**nud-1 (Nuclear migration protein nudC) in Caenorhabditis elegans**

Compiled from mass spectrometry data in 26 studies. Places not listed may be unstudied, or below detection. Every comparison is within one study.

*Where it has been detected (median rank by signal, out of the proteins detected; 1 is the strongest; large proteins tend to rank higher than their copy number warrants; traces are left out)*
whole animal — #710 of 4700 (4 studies, 650 to 880)
young adult — #740 of 4900 (3 studies, 620 to 1300)
embryo — #490 of 1900 (1 study)
whole body — #810 of 4900 (6 studies, 560 to 1000)
whole organism — #740 of 3800 (7 studies, 420 to 1100)
larva — #890 of 3300 (1 study)
gonad — #850 of 2500 (1 study)
germline — #470 of 720 (1 study)
dauer larva — #1100 of 3100 (1 study)
adult worm — #990 of 2100 (1 study)
intestine — #1400 of 2100 (1 study)

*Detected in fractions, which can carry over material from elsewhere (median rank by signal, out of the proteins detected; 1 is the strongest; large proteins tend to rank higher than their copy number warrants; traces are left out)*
whole-animal lysate, soluble fraction — #890 of 4000 (1 study)

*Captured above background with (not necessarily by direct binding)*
UFD-3 TurboID pull-down vs no TurboID control [streptavidin pull-downs from Caenorhabditis elegans worms]: 4.1× (n=3)
TurboID::PRG-1 pull-down vs TurboID::PIE-1 3'UTR control [TurboID proximity-labelling pull-downs from adult Caenorhabditis elegans]: 3.4× (n=3)

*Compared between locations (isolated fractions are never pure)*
gonad vs intestine, tissue pooled from five worms [Caenorhabditis elegans]: 2.5× higher (n=4)
gonad vs intestine [Caenorhabditis elegans]: 5.9× higher (n=3)